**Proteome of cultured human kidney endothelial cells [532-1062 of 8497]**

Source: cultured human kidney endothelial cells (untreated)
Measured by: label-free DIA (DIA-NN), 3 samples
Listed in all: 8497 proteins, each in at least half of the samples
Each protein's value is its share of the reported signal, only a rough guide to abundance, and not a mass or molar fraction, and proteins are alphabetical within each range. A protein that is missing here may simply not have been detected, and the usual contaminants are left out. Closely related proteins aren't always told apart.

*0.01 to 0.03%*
Alanine--tRNA ligase, cytoplasmic (AARS1); Iron-sulfur clusters transporter ABCB7, mitochondrial (ABCB7); Very long-chain specific acyl-CoA dehydrogenase, mitochondrial (ACADVL); Acyl-coenzyme A thioesterase 9, mitochondrial (ACOT9); Low molecular weight phosphotyrosine protein phosphatase (ACP1); Alpha-centractin (ACTR1A); Beta-centractin (ACTR1B/ACTR1A); A disintegrin and metalloproteinase with thrombospondin motifs 4 (ADAMTS4); Alcohol dehydrogenase class-3 (ADH5); Adipogenesis regulatory factor (ADIRF); Proteasomal ubiquitin receptor ADRM1 (ADRM1); Adenylosuccinate synthetase isozyme 2 (ADSS2); Aminoacyl tRNA synthase complex-interacting multifunctional protein 1 (AIMP1); Aminoacyl tRNA synthase complex-interacting multifunctional protein 2 (AIMP2); Adenylate kinase isoenzyme 1 (AK1); Adenylate kinase 2, mitochondrial (AK2); GTP:AMP phosphotransferase AK3, mitochondrial (AK3); Aldo-keto reductase family 1 member B1 (AKR1B1); Delta-1-pyrroline-5-carboxylate synthase (ALDH18A1); Aldehyde dehydrogenase 1A1 (ALDH1A1); Aldehyde dehydrogenase, mitochondrial (ALDH2); Alpha-aminoadipic semialdehyde dehydrogenase (ALDH7A1); THO complex subunit 4 (ALYREF); Annexin A11 (ANXA11); Annexin A3 (ANXA3); Annexin A4 (ANXA4); AP-1 complex subunit beta-1 (AP1B1).
AP-2 complex subunit alpha-1 (AP2A1); AP-2 complex subunit beta (AP2B1); AP-2 complex subunit mu (AP2M1); AP-2 complex subunit sigma (AP2S1); DNA repair nuclease/redox regulator APEX1 (APEX1); Apoptosis inhibitor 5 (API5); ADP-ribosylation factor-like protein 3 (ARL3); PRA1 family protein 3 (ARL6IP5); ADP-ribosylation factor-like protein 8B (ARL8B); Actin-related protein 2/3 complex subunit 5-like protein (ARPC5L); Arylsulfatase A (ARSA); Bifunctional purine biosynthesis protein ATIC (ATIC); Atlastin-3 (ATL3); Copper transport protein ATOX1 (ATOX1); Sodium/potassium-transporting ATPase subunit beta-3 (ATP1B3); Sarcoplasmic/endoplasmic reticulum calcium ATPase 2 (ATP2A2); ATP synthase F(1) complex subunit gamma, mitochondrial (ATP5F1C); ATP synthase F(1) complex subunit delta, mitochondrial (ATP5F1D); ATP synthase F(0) complex subunit f, mitochondrial (ATP5MF); ATP synthase F(0) complex subunit j, mitochondrial (ATP5MJ); ATP synthase peripheral stalk subunit b, mitochondrial (ATP5PB); ATP synthase peripheral stalk subunit d, mitochondrial (ATP5PD); V-type proton ATPase subunit d 1 (ATP6V0D1); V-type proton ATPase catalytic subunit A (ATP6V1A); V-type proton ATPase subunit B, kidney isoform (ATP6V1B1/ATP6V1B2); V-type proton ATPase subunit B, brain isoform (ATP6V1B2); Brain acid soluble protein 1 (BASP1).
Bcl-2-associated transcription factor 1 (BCLAF1); Bleomycin hydrolase (BLMH); Biorientation of chromosomes in cell division protein 1-like 1 (BOD1L1); eIF5-mimic protein 2 (BZW1); eIF5-mimic protein 1 (BZW2); Multifunctional protein CAD (CAD); Caldesmon (CALD1); Cullin-associated NEDD8-dissociated protein 1 (CAND1); Calpain-1 catalytic subunit (CAPN1); Caprin-1 (CAPRIN1); F-actin-capping protein subunit alpha-2 (CAPZA2); Cysteine--tRNA ligase, cytoplasmic (CARS1); Calpastatin (CAST); Carbonyl reductase [NADPH] 1 (CBR1); Cell cycle and apoptosis regulator protein 2 (CCAR2); CCN family member 1 (CCN1); CCN family member 2 (CCN2); CD109 antigen (CD109); CD151 antigen (CD151); Complement decay-accelerating factor (CD55); Complement component C1q receptor (CD93); Cadherin-5 (CDH5); Protein CDV3 homolog (CDV3); Cofilin-2 (CFL2); Charged multivesicular body protein 3 (CHMP3); Cold-inducible RNA-binding protein (CIRBP); C-type lectin domain family 14 member A (CLEC14A).
Clathrin light chain B (CLTB); Clathrin heavy chain 2 (CLTCL1/CLTC); Carboxymethylenebutenolidase homolog (CMBL); Cytosolic non-specific dipeptidase (CNDP2); Calponin-2 (CNN2); Calponin-3 (CNN3); Protein canopy homolog 2 (CNPY2); Procollagen galactosyltransferase 1 (COLGALT1); Coatomer subunit gamma-1 (COPG1); Coatomer subunit zeta-1 (COPZ1); Cytochrome c oxidase subunit 5A, mitochondrial (COX5A); Cytochrome c oxidase subunit 6B1 (COX6B1); Cleavage and polyadenylation specificity factor subunit 6 (CPSF6); Carnitine O-palmitoyltransferase 1, liver isoform (CPT1A); Cysteine-rich protein 2 (CRIP2); Adapter molecule crk (CRK); Tyrosine-protein kinase CSK (CSK); Casein kinase II subunit beta (CSNK2B); Cysteine and glycine-rich protein 1 (CSRP1); Catenin alpha-1 (CTNNA1); Catenin alpha-2 (CTNNA2/CTNNA1); Catenin beta-1 (CTNNB1); Catenin delta-1 (CTNND1); Lysosomal protective protein (CTSA); Procathepsin L (CTSL); Cathepsin Z (CTSZ); Protein CUSTOS (CUSTOS).
Protein CutA (CUTA); Cytochrome c1, heme protein, mitochondrial (CYC1); Cytochrome c (CYCS); Dolichyl-diphosphooligosaccharide--protein glycosyltransferase subunit DAD1 (DAD1); Aspartate--tRNA ligase, cytoplasmic (DARS1); Drebrin-like protein (DBNL); Dynactin subunit 1 (DCTN1); Dynactin subunit 2 (DCTN2); Putative hydrolase DDAH2 (DDAH2); DNA damage-binding protein 1 (DDB1); ATP-dependent RNA helicase DDX1 (DDX1); Probable ATP-dependent RNA helicase DDX17 (DDX17); Nucleolar RNA helicase 2 (DDX21); Spliceosome RNA helicase DDX39B (DDX39B); Probable ATP-dependent RNA helicase DDX5 (DDX5); 2,4-dienoyl-CoA reductase [(3E)-enoyl-CoA-producing], mitochondrial (DECR1); ATP-dependent RNA helicase DHX15 (DHX15); Dihydrolipoyl dehydrogenase, mitochondrial (DLD); Dihydrolipoyllysine-residue succinyltransferase component of 2-oxoglutarate dehydrogenase complex, mitochondrial (DLST); DnaJ homolog subfamily B member 11 (DNAJB11); DnaJ homolog subfamily C member 3 (DNAJC3); Dynamin-1-like protein (DNM1L); Dolichol-phosphate mannosyltransferase subunit 1 (DPM1); Dihydropyrimidinase-related protein 4 (DPYSL4); Cytoplasmic dynein 1 intermediate chain 2 (DYNC1I2); Dynein light chain 1, cytoplasmic (DYNLL1); Dynein light chain roadblock-type 1 (DYNLRB1).
Dysferlin (DYSF); Endothelin-converting enzyme 1 (ECE1); Enhancer of mRNA-decapping protein 3 (EDC3); Endothelial differentiation-related factor 1 (EDF1); EF-hand domain-containing protein D2 (EFHD2); EH domain-containing protein 1 (EHD1); Eukaryotic translation initiation factor 2 subunit 1 (EIF2S1); Eukaryotic translation initiation factor 2 subunit 2 (EIF2S2); Eukaryotic translation initiation factor 2 subunit 3 (EIF2S3); Eukaryotic translation initiation factor 3 subunit A (EIF3A); Eukaryotic translation initiation factor 3 subunit B (EIF3B); Eukaryotic translation initiation factor 3 subunit C (EIF3C); Eukaryotic translation initiation factor 3 subunit D (EIF3D); Eukaryotic translation initiation factor 3 subunit E (EIF3E); Eukaryotic translation initiation factor 3 subunit F (EIF3F); Eukaryotic translation initiation factor 3 subunit G (EIF3G); Eukaryotic translation initiation factor 3 subunit H (EIF3H); Eukaryotic initiation factor 4A-III (EIF4A3); Eukaryotic translation initiation factor 4B (EIF4B); Eukaryotic translation initiation factor 4E (EIF4E); Eukaryotic translation initiation factor 4 gamma 1 (EIF4G1); Eukaryotic translation initiation factor 4 gamma 2 (EIF4G2); Eukaryotic translation initiation factor 4H (EIF4H); Eukaryotic translation initiation factor 5B (EIF5B); Elongin-B (ELOB); Bifunctional glutamate/proline--tRNA ligase (EPRS1); Endoplasmic reticulum-Golgi intermediate compartment protein 1 (ERGIC1).
Endoplasmic reticulum resident protein 44 (ERP44); Endothelial cell-selective adhesion molecule (ESAM); Extended synaptotagmin-1 (ESYT1); Eukaryotic peptide chain release factor subunit 1 (ETF1); Electron transfer flavoprotein subunit beta (ETFB); Persulfide dioxygenase ETHE1, mitochondrial (ETHE1); Junctional adhesion molecule A (F11R); Fatty acid-binding protein, adipocyte (FABP4); Oxaloacetate tautomerase FAHD1, mitochondrial (FAHD1); Phenylalanine--tRNA ligase alpha subunit (FARSA); Phenylalanine--tRNA ligase beta subunit (FARSB); Filamin-binding LIM protein 1 (FBLIM1); Fibrillin-2 (FBN2); Farnesyl pyrophosphate synthase (FDPS); NADPH:adrenodoxin oxidoreductase, mitochondrial (FDXR); Fumarate hydratase, mitochondrial (FH); Four and a half LIM domains protein 2 (FHL2); Peptidyl-prolyl cis-trans isomerase FKBP3 (FKBP3); RNA-binding protein FXR1 (FXR1); Lysosomal alpha-glucosidase (GAA); Galactokinase (GALK1); Glycine--tRNA ligase (GARS1); Trifunctional purine biosynthetic protein adenosine-3 (GART); Glutamine amidotransferase-like class 1 domain-containing protein 3, mitochondrial (GATD3); Lysosomal acid glucosylceramidase (GBA1); 1,4-alpha-glucan-branching enzyme (GBE1); Rab GDP dissociation inhibitor alpha (GDI1).
ATPase GET3 (GET3); Beta-galactosidase (GLB1); Golgi apparatus protein 1 (GLG1); Glyoxalase domain-containing protein 4 (GLOD4); Glutaredoxin-1 (GLRX); GMP synthase [glutamine-hydrolyzing] (GMPS); Guanine nucleotide-binding protein G(I)/G(S)/G(T) subunit beta-1 (GNB1); Guanine nucleotide-binding protein G(I)/G(S)/G(T) subunit beta-2 (GNB2); Guanine nucleotide-binding protein G(I)/G(S)/G(O) subunit gamma-12 (GNG12); Golgin subfamily A member 4 (GOLGA4); Glyoxylate reductase/hydroxypyruvate reductase (GRHPR); Glutathione reductase, mitochondrial (GSR); Glutathione synthetase (GSS); Glutathione S-transferase kappa 1 (GSTK1); Glycogenin-1 (GYG1); Histone H2A type 2-C (H2AC20/H2AC18); Histidine--tRNA ligase, cytoplasmic (HARS1); Hematopoietic lineage cell-specific protein (HCLS1); Hepatoma-derived growth factor (HDGF); Vigilin (HDLBP); Beta-hexosaminidase subunit alpha (HEXA); High mobility group protein HMGI-C (HMGA2); Heme oxygenase 2 (HMOX2); Heterogeneous nuclear ribonucleoprotein A0 (HNRNPA0); Heterogeneous nuclear ribonucleoprotein A/B (HNRNPAB); Heterogeneous nuclear ribonucleoprotein F (HNRNPF); Heterogeneous nuclear ribonucleoprotein H2 (HNRNPH2).
Heterogeneous nuclear ribonucleoprotein H3 (HNRNPH3); Heterogeneous nuclear ribonucleoprotein R (HNRNPR); Heterochromatin protein 1-binding protein 3 (HP1BP3); Hippocalcin-like protein 1 (HPCAL1); 3-hydroxyacyl-CoA dehydrogenase type-2 (HSD17B10); Peroxisomal multifunctional enzyme type 2 (HSD17B4); Isoleucine--tRNA ligase, cytoplasmic (IARS1); Isocitrate dehydrogenase [NADP], mitochondrial (IDH2); Gamma-interferon-inducible protein 16 (IFI16); Interferon-induced transmembrane protein 1 (IFITM1/IFITM3/IFITM2); Insulin-like growth factor 2 mRNA-binding protein 3 (IGF2BP3); Inhibitor of nuclear factor kappa-B kinase-interacting protein (IKBIP); Scaffold protein ILK (ILK); MICOS complex subunit MIC60 (IMMT); Importin-5 (IPO5); Importin-7 (IPO7); Inositol-3-phosphate synthase 1 (ISYNA1); Integrin alpha-2 (ITGA2); Integrin alpha-6 (ITGA6); Integrin beta-4 (ITGB4); Jupiter microtubule associated homolog 1 (JPT1); Lysine--tRNA ligase (KARS1); Kinesin heavy chain isoform 5C (KIF5C/KIF5B); Importin subunit alpha-1 (KPNA2); Importin subunit alpha-4 (KPNA3); Importin subunit alpha-7 (KPNA6); Kynurenine--oxoglutarate transaminase 3 (KYAT3).
Laminin subunit beta-1 (LAMB1); Cytosol aminopeptidase (LAP3); Leucine--tRNA ligase, cytoplasmic (LARS1); Galectin-3 (LGALS3); LIM and senescent cell antigen-like-containing domain protein 1 (LIMS1); Lamin-B1 (LMNB1); Lamin-B2 (LMNB2); Lipoma-preferred partner (LPP); Leucine-rich PPR motif-containing protein, mitochondrial (LRPPRC); U6 snRNA-associated Sm-like protein LSm3 (LSM3); U6 snRNA-associated Sm-like protein LSm4 (LSM4); Leukotriene A-4 hydrolase (LTA4H); Latexin (LXN); Lymphatic vessel endothelial hyaluronic acid receptor 1 (LYVE1); Mesencephalic astrocyte-derived neurotrophic factor (MANF); Microtubule-associated protein 1B (MAP1B); Microtubule-associated protein 1 light chain 3 alpha (MAP1LC3A); Dual specificity mitogen-activated protein kinase kinase 1 (MAP2K1); Mitogen-activated protein kinase 3 (MAPK3); Microtubule-associated protein RP/EB family member 1 (MAPRE1); MARCKS-related protein (MARCKSL1); S-adenosylmethionine synthase isoform type-2 (MAT2A); Methionine adenosyltransferase 2 subunit beta (MAT2B); Matrin-3 (MATR3); DNA replication licensing factor MCM7 (MCM7); Malignant T-cell-amplified sequence 1 (MCTS1); Matrix Gla protein (MGP).
Glutathione S-transferase 3, mitochondrial (MGST3); Matrix metalloproteinase-14 (MMP14); Multimerin-2 (MMRN2); Mannosyl-oligosaccharide glucosidase (MOGS); Mannose-P-dolichol utilization defect 1 protein (MPDU1); ATP synthase F(0) complex subunit a (MT-ATP6); Metallothionein-2 (MT2A/MT1E/MT1X); Mitochondrial carrier homolog 2 (MTCH2); Protein LYRIC (MTDH); C-1-tetrahydrofolate synthase, cytoplasmic (MTHFD1); MYG1 exonuclease (MYG1); Myosin-10 (MYH10); Myosin-14 (MYH14); Myoferlin (MYOF); N-alpha-acetyltransferase 15, NatA auxiliary subunit (NAA15); N-acetyl-D-glucosamine kinase (NAGK); Nucleosome assembly protein 1-like 4 (NAP1L4); Alpha-soluble NSF attachment protein (NAPA); Asparagine--tRNA ligase, cytoplasmic (NARS1); NAD(P)H-hydrate epimerase (NAXE); NADH dehydrogenase [ubiquinone] 1 alpha subcomplex subunit 10, mitochondrial (NDUFA10); Cytochrome c oxidase subunit NDUFA4 (NDUFA4); NADH dehydrogenase [ubiquinone] 1 beta subcomplex subunit 10 (NDUFB10); NADH dehydrogenase [ubiquinone] 1 beta subcomplex subunit 8, mitochondrial (NDUFB8); NADH dehydrogenase [ubiquinone] flavoprotein 2, mitochondrial (NDUFV2); Adaptin ear-binding coat-associated protein 2 (NECAP2); H/ACA ribonucleoprotein complex subunit 2 (NHP2).
Protein Niban 2 (NIBAN2); Nicotinamide N-methyltransferase (NNMT); NAD(P) transhydrogenase, mitochondrial (NNT); Nucleolar protein 58 (NOP58); Nitric oxide synthase 3 (NOS3); Puromycin-sensitive aminopeptidase (NPEPPS); Puromycin-sensitive aminopeptidase-like protein (NPEPPSL1/NPEPPS); Vesicle-fusing ATPase (NSF); NSFL1 cofactor p47 (NSFL1C); Nucleobindin-2 (NUCB2); Nuclear ubiquitous casein and cyclin-dependent kinase substrate 1 (NUCKS1); Nuclear migration protein nudC (NUDC); Cleavage and polyadenylation specificity factor subunit 5 (NUDT21); Nuclear pore complex protein Nup93 (NUP93); Ornithine aminotransferase, mitochondrial (OAT); Oligosaccharyltransferase complex subunit OSTC (OSTC); Ubiquitin thioesterase OTUB1 (OTUB1); Proliferation-associated protein 2G4 (PA2G4); Platelet-activating factor acetylhydrolase IB subunit beta (PAFAH1B1); Platelet-activating factor acetylhydrolase IB subunit alpha1 (PAFAH1B3); Bifunctional phosphoribosylaminoimidazole carboxylase/phosphoribosylaminoimidazole succinocarboxamide synthetase (PAICS); Serine/threonine-protein kinase PAK 2 (PAK2); PALM2-AKAP2 fusion protein (PALM2AKAP2); Poly [ADP-ribose] polymerase 1 (PARP1); Protein-L-isoaspartate(D-aspartate) O-methyltransferase (PCMT1); Programmed cell death protein 5 (PDCD5); Programmed cell death protein 6 (PDCD6).
Protein disulfide-isomerase A5 (PDIA5); [Pyruvate dehydrogenase (acetyl-transferring)] kinase isozyme 3, mitochondrial (PDK3); PDZ and LIM domain protein 4 (PDLIM4); PDZ and LIM domain protein 5 (PDLIM5); PDZ and LIM domain protein 7 (PDLIM7); Sister chromatid cohesion protein PDS5 homolog A (PDS5A); Astrocytic phosphoprotein PEA-15 (PEA15); Prefoldin subunit 6 (PFDN6); ATP-dependent 6-phosphofructokinase, liver type (PFKL); 6-phosphogluconolactonase (PGLS); Phosphopentomutase (PGM2); Membrane-associated progesterone receptor component 1 (PGRMC1); Membrane-associated progesterone receptor component 2 (PGRMC2); Perilipin-3 (PLIN3); Procollagen-lysine,2-oxoglutarate 5-dioxygenase 1 (PLOD1); Procollagen-lysine,2-oxoglutarate 5-dioxygenase 2 (PLOD2); Multifunctional procollagen lysine hydroxylase and glycosyltransferase LH3 (PLOD3); Phosphomannomutase 2 (PMM2); Podocalyxin (PODXL); Serum paraoxonase/arylesterase 2 (PON2); Protein phosphatase 1F (PPM1F); Serine/threonine-protein phosphatase PP1-alpha catalytic subunit (PPP1CA); Serine/threonine-protein phosphatase PP1-gamma catalytic subunit (PPP1CC/PPP1CA/PPP1CB); Protein phosphatase 1 regulatory subunit 14B (PPP1R14B); Phostensin (PPP1R18); Peroxiredoxin-4 (PRDX4); cAMP-dependent protein kinase catalytic subunit alpha (PRKACA/PRKACB).
cAMP-dependent protein kinase type I-alpha regulatory subunit (PRKAR1A); Pre-mRNA-processing factor 19 (PRPF19); Pre-mRNA-processing-splicing factor 8 (PRPF8); Serine protease 23 (PRSS23); Proteasome subunit alpha type-2 (PSMA2); Proteasome subunit alpha type-3 (PSMA3); Proteasome subunit alpha type-5 (PSMA5); Proteasome subunit alpha type-6 (PSMA6); Proteasome subunit beta type-3 (PSMB3); Proteasome subunit beta type-4 (PSMB4); Proteasome subunit beta type-6 (PSMB6); Proteasome subunit beta type-7 (PSMB7); 26S proteasome regulatory subunit 7 (PSMC2); 26S proteasome regulatory subunit 6A (PSMC3); 26S proteasome regulatory subunit 6B (PSMC4); 26S proteasome regulatory subunit 8 (PSMC5); 26S proteasome regulatory subunit 10B (PSMC6); 26S proteasome non-ATPase regulatory subunit 1 (PSMD1); 26S proteasome non-ATPase regulatory subunit 11 (PSMD11); 26S proteasome non-ATPase regulatory subunit 12 (PSMD12); 26S proteasome non-ATPase regulatory subunit 13 (PSMD13); 26S proteasome non-ATPase regulatory subunit 2 (PSMD2); 26S proteasome non-ATPase regulatory subunit 4 (PSMD4); 26S proteasome non-ATPase regulatory subunit 5 (PSMD5); 26S proteasome non-ATPase regulatory subunit 6 (PSMD6); 26S proteasome non-ATPase regulatory subunit 7 (PSMD7); 26S proteasome non-ATPase regulatory subunit 8 (PSMD8).
Paraspeckle component 1 (PSPC1); Polypyrimidine tract-binding protein 2 (PTBP2); Prostaglandin reductase 1 (PTGR1); Serine/threonine-protein phosphatase 2A activator (PTPA); Pituitary tumor-transforming gene 1 protein-interacting protein (PTTG1IP); Poly(U)-binding-splicing factor PUF60 (PUF60); Peroxidasin homolog (PXDN); Glycogen phosphorylase, brain form (PYGB); Glutamine--tRNA ligase (QARS1); KH domain-containing RNA-binding protein QKI (QKI); Ras-related protein Rab-10 (RAB10); Ras-related protein Rab-11B (RAB11B); Ras-related protein Rab-1B (RAB1B); Ras-related protein Rab-5C (RAB5C); UV excision repair protein RAD23 homolog B (RAD23B); RNA-binding protein Raly (RALY); Arginine--tRNA ligase, cytoplasmic (RARS1); Ras-interacting protein 1 (RASIP1); RNA-binding protein 14 (RBM14); RNA-binding protein 39 (RBM39); RNA-binding protein 4B (RBM4B/RBM4); RNA-binding motif protein, X chromosome (RBMX/RBMXL1); Regulator of chromosome condensation (RCC1); Reticulocalbin-3 (RCN3); Radixin (RDX); ATP-dependent DNA helicase Q1 (RECQL); Receptor expression-enhancing protein 5 (REEP5).
Oligoribonuclease, mitochondrial (REXO2); Aminopeptidase B (RNPEP); RNA-binding protein with serine-rich domain 1 (RNPS1); Large ribosomal subunit protein eL42 (RPL36A/RPL36AL); Large ribosomal subunit protein eL43 (RPL37A); Dolichyl-diphosphooligosaccharide--protein glycosyltransferase subunit 2 (RPN2); Small ribosomal subunit protein uS12 (RPS23); Ribosomal protein eS27-like (RPS27L); Ribosome-binding protein 1 (RRBP1); Ribosomal L1 domain-containing protein 1 (RSL1D1); Ras suppressor protein 1 (RSU1); RNA-splicing ligase RtcB homolog (RTCB); RNA polymerase-associated protein RTF1 homolog (RTF1); RNA transcription, translation and transport factor protein (RTRAF); RuvB-like 1 (RUVBL1); RuvB-like 2 (RUVBL2); Protein S100-A13 (S100A13); Protein S100-A16 (S100A16); Histone deacetylase complex subunit SAP18 (SAP18); Small COPII coat GTPase SAR1A (SAR1A); SAP domain-containing ribonucleoprotein (SARNP); Serine--tRNA ligase, cytoplasmic (SARS1); Ribosome maturation protein SBDS (SBDS); Saccharopine dehydrogenase-like oxidoreductase (SCCPDH); Secernin-1 (SCRN1); Syntenin-1 (SDCBP); Signal peptidase complex catalytic subunit SEC11A (SEC11A).
Protein SEC13 homolog (SEC13); Protein transport protein Sec23A (SEC23A); Protein transport protein Sec61 subunit alpha isoform 1 (SEC61A1); Septin-9 (SEPTIN9); SERPINE1 mRNA-binding protein 1 (SERBP1); Serpin B9 (SERPINB9); Splicing factor 1 (SF1); Splicing factor 3A subunit 3 (SF3A3); Splicing factor 3B subunit 2 (SF3B2); Splicing factor 3B subunit 3 (SF3B3); Sideroflexin-1 (SFXN1); Sideroflexin-3 (SFXN3); N-sulphoglucosamine sulphohydrolase (SGSH); Adapter SH3BGRL (SH3BGRL); Endophilin-A2 (SH3GL1); Serine hydroxymethyltransferase, mitochondrial (SHMT2); S-phase kinase-associated protein 1 (SKP1); Mitochondrial adenyl nucleotide antiporter SLC25A24 (SLC25A24); Structural maintenance of chromosomes protein 3 (SMC3); Alpha-synuclein (SNCA); U5 small nuclear ribonucleoprotein 200 kDa helicase (SNRNP200); U1 small nuclear ribonucleoprotein A (SNRPA); Small nuclear ribonucleoprotein-associated proteins B and B' (SNRPB); Small nuclear ribonucleoprotein Sm D1 (SNRPD1); Small nuclear ribonucleoprotein Sm D3 (SNRPD3); Putative small nuclear ribonucleoprotein G-like protein 15 (SNRPGP15/SNRPG); Beta-2-syntrophin (SNTB2).
Sorting nexin-12 (SNX12); Spermidine synthase (SRM); Signal recognition particle 14 kDa protein (SRP14); Signal recognition particle 9 kDa protein (SRP9); Serine/arginine repetitive matrix protein 2 (SRRM2); Serrate RNA effector molecule homolog (SRRT); Serine/arginine-rich splicing factor 11 (SRSF11); Serine/arginine-rich splicing factor 6 (SRSF6); Serine/arginine-rich splicing factor 9 (SRSF9); Lupus La protein (SSB); Single-stranded DNA-binding protein, mitochondrial (SSBP1); Stomatin-like protein 2, mitochondrial (STOML2); Serine-threonine kinase receptor-associated protein (STRAP); Spermatid perinuclear RNA-binding protein (STRBP); Dolichyl-diphosphooligosaccharide--protein glycosyltransferase subunit STT3A (STT3A); Syntaxin-12 (STX12); Syntaxin-7 (STX7); Succinate--CoA ligase [ADP/GDP-forming] subunit alpha, mitochondrial (SUCLG1); Small ubiquitin-related modifier 1 (SUMO1); Switch-associated protein 70 (SWAP70); Heterogeneous nuclear ribonucleoprotein Q (SYNCRIP); Synaptophysin-like protein 1 (SYPL1); Threonine--tRNA ligase 1, cytoplasmic (TARS1); Fructose-2,6-bisphosphatase TIGAR (TIGAR); Mitochondrial import inner membrane translocase subunit Tim13 (TIMM13); Transmembrane 9 superfamily member 3 (TM9SF3); Translation machinery-associated protein 7 (TMA7).
Transmembrane emp24 domain-containing protein 10 (TMED10); Transmembrane emp24 domain-containing protein 9 (TMED9); Transmembrane protein 33 (TMEM33); Transmembrane protein 43 (TMEM43); Tropomodulin-3 (TMOD3); Tensin-1 (TNS1); DNA topoisomerase 1 (TOP1); Torsin-1A-interacting protein 1 (TOR1AIP1); Quinone oxidoreductase PIG3 (TP53I3); E3 ubiquitin/ISG15 ligase TRIM25 (TRIM25); Transient receptor potential cation channel subfamily V member 2 (TRPV2); Translocator protein (TSPO); Tubulin beta-2A chain (TUBB2A/TUBB2B); Tubulin beta-3 chain (TUBB3); Tubulin beta-4B chain (TUBB4B/TUBB2A/TUBB2B); Thioredoxin domain-containing protein 12 (TXNDC12); Thioredoxin-like protein 1 (TXNL1); Thioredoxin reductase 1, cytoplasmic (TXNRD1); Splicing factor U2AF 35 kDa subunit (U2AF1); Splicing factor U2AF 65 kDa subunit (U2AF2); SUMO-activating enzyme subunit 2 (UBA2); Ubiquitin-conjugating enzyme E2 D3 (UBE2D3/UBE2D2); Ubiquitin-conjugating enzyme E2 K (UBE2K); NEDD8-conjugating enzyme Ubc12 (UBE2M); Ubiquitin-conjugating enzyme E2 variant 2 (UBE2V2); Ubiquitin recognition factor in ER-associated degradation protein 1 (UFD1); Ubiquitin-fold modifier 1 (UFM1).
UDP-glucose:glycoprotein glucosyltransferase 1 (UGGT1); UTP--glucose-1-phosphate uridylyltransferase (UGP2); Cytochrome b-c1 complex subunit Rieske, mitochondrial (UQCRFS1); Uroporphyrinogen decarboxylase (UROD); General vesicular transport factor p115 (USO1); Ubiquitin carboxyl-terminal hydrolase 14 (USP14); Ubiquitin carboxyl-terminal hydrolase 5 (USP5); Vesicle-associated membrane protein 5 (VAMP5); Valine--tRNA ligase (VARS1); Vasodilator-stimulated phosphoprotein (VASP); Prefoldin subunit 3 (VBP1); Non-selective voltage-gated ion channel VDAC3 (VDAC3); Vacuolar protein sorting-associated protein 35 (VPS35); Vacuolar protein sorting-associated protein VTA1 homolog (VTA1); Tyrosine--tRNA ligase, cytoplasmic (YARS1); Y-box-binding protein 1 (YBX1); Y-box-binding protein 3 (YBX3); 14-3-3 protein eta (YWHAH).